**Xenopus tropicalis Phosphate carrier protein, mitochondrial (slc25a3)**

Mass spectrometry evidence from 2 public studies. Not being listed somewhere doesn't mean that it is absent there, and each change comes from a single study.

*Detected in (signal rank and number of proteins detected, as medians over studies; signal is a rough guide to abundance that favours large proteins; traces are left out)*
- back skin; no. 220 of 2100 (1 study)
- embryo; no. 310 of 1900 (1 study)
- toe tip with claw; no. 400 of 2100 (1 study)
- toe tip; no. 1200 of 2300 (1 study)

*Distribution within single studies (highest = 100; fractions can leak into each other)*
- back skin 100, toe tip with claw 65, toe tip 7

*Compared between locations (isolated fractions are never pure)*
- clawless outer toe tips vs back skin — Xenopus tropicalis — 15x lower (n=3)